## Rattus norvegicus Myosin light chain 6B like 1 (Myl6bl1) [D3ZHA7]

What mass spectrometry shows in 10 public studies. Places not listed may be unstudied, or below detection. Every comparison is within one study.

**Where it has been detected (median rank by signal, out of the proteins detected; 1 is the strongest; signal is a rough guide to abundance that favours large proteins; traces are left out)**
  skeletal muscle	no. 480 of 3400 (1 study)
  INS-1E cells	no. 1500 of 10000 (1 study)
  testis	no. 2000 of 5600 (1 study)
  hippocampus	no. 2500 of 8500 (2 studies, 530 to 4500)
  heart	no. 2500 of 5300 (2 studies, 1000 to 4000)
  kidney	no. 3100 of 7600 (2 studies, 860 to 5400)
  spinal cord	no. 2900 of 6700 (2 studies, 2100 to 3800)
  lung	no. 2700 of 5100 (1 study)
  cerebellar white matter	no. 2900 of 4900 (1 study)
  cerebellum molecular layer	no. 3200 of 5100 (1 study)

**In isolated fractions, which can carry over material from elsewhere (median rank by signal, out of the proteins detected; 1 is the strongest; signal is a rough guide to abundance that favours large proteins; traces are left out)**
  INS-1E cells, cytoplasm	no. 370 of 6800 (1 study)
  INS-1E cells, nucleus	no. 2500 of 9300 (1 study)

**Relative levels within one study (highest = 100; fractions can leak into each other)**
  skeletal muscle 100, testis 16, lung 9, kidney 4
  fractions of INS-1E cells: cytoplasm 100, whole 15, nucleus 7, membranes 5

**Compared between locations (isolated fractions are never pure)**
  Rattus norvegicus INS-1E cells; cytoplasm vs total lysate: 4.9-fold higher (n=3)
  Rattus norvegicus INS-1E cells; membrane fraction vs total lysate: 3.6-fold lower (n=3)
  Rattus norvegicus INS-1E cells; nucleus vs total lysate: 2.1-fold lower (n=3)
  Rattus norvegicus; leg muscle vs kidney: 28-fold higher (n=4)
  Rattus norvegicus; testis vs kidney: 4.3-fold higher (n=4)